== Fam50a, Family with sequence similarity 50, member A, Rattus norvegicus ==

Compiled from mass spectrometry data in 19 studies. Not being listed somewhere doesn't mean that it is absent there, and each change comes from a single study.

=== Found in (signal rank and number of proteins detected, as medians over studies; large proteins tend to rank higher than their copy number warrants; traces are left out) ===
RCS cells	no. 590 of 3400 (1 study)
atrial cardiomyocytes	no. 910 of 4400 (1 study)
INS-1 cells	no. 1100 of 5000 (1 study)
INS-1E cells	no. 1400 of 6300 (2 studies, 1200 to 1500)
cardiomyocytes	no. 1200 of 4000 (1 study)
NR8383 cells	no. 1600 of 6000 (1 study)
cultured neuronal cells	no. 1800 of 6300 (1 study)
astrocytes	no. 1500 of 3700 (1 study)
PC12 cells	no. 1700 of 3900 (1 study)
spinal cord	no. 2900 of 7100 (1 study)
glomerulus	no. 2900 of 6200 (1 study)
right atrium	no. 2900 of 5700 (1 study)
kidney	no. 3600 of 7600 (2 studies, 2800 to 4400)
neurointermediate lobe of pituitary	no. 3500 of 7000 (1 study)
kidney tubules	no. 3300 of 5900 (1 study)
right ventricle	no. 3200 of 5300 (1 study)
left ventricle	no. 3200 of 5400 (1 study)
left atrium	no. 3400 of 5600 (1 study)
frontal cortex	no. 3300 of 4800 (1 study)
bone marrow mesenchymal stromal cells	no. 4200 of 7300 (1 study)
cerebellum molecular layer	no. 3500 of 5100 (1 study)

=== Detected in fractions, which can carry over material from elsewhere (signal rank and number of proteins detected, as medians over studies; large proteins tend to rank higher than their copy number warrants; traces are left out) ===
INS-1E cells, cytoplasm	no. 780 of 6800 (1 study)
INS-1E cells, nucleus	no. 2700 of 9300 (1 study)

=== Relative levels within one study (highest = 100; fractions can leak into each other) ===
fractions of INS-1E cells: cytoplasm 100, whole 47, nucleus 15, membranes 6

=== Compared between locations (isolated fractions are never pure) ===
Rattus norvegicus INS-1E cells; cytoplasm vs total lysate: 1.7-fold higher (n=3)
Rattus norvegicus INS-1E cells; membrane fraction vs total lysate: 10-fold lower (n=3)
Rattus norvegicus INS-1E cells; nucleus vs total lysate: 3.3-fold lower (n=3)